Mtr4 – RNA helicase, Drosophila melanogaster

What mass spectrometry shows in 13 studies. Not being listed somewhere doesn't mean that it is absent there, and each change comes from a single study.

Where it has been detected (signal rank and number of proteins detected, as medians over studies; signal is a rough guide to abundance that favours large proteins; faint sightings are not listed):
* S2R+ cells | rank 440 of 4200 (1 study)
* prepupa | rank 1400 of 6900 (1 study)
* larva | rank 1500 of 5000 (1 study)
* testis | rank 2600 of 5700 (1 study)
* head | rank 3500 of 5800 (2 studies, 3200 to 3900)

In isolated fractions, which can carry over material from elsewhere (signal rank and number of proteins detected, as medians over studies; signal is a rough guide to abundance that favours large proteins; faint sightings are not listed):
* Kc167 cells, nucleus | rank 610 of 3600 (1 study)
* S2 cells, lipid droplets | rank 790 of 4100 (1 study)
* embryo, nucleus | rank 790 of 3600 (1 study)
* L2-4 cells, chromatin | rank 890 of 3400 (1 study)
* L2-4 cells, soluble nuclear extract | rank 1000 of 3800 (1 study)

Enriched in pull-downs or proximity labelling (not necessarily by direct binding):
* anti-protein A pull-downs from cryo-milled Drosophila melanogaster embryos; NTAP-Ph pull-down vs mock pull-down: 2.4x (n=3)
* oligo-dT polyA+ RNA pull-downs from Drosophila S2 cells; UV crosslinked vs non-crosslinked: 19x (n=3)
* oligo-dT polyA+ RNA pull-downs from Drosophila S2 cells; formaldehyde crosslinked vs non-crosslinked: 16x (n=3)
* nucleic acid affinity pull-downs from lysates of Drosophila melanogaster S2 cells; poly(I:C) vs poly(C): 3.7x (n=4)

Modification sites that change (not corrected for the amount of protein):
* K630 SUMOylation (diGly remnant on lysine) (Q9Y134): ovaries of adult Drosophila melanogaster, Ni-affinity purified and K-GG enriched; 6xHis-SUMO-TR pull-down vs wild-type control pull-down: quantified only in His-SUMO (n=3)
* K74 SUMOylation (diGly remnant on lysine) (Q9Y134): ovaries of adult Drosophila melanogaster, Ni-affinity purified and K-GG enriched; 6xHis-SUMO-TR pull-down vs wild-type control pull-down: quantified only in His-SUMO (n=3)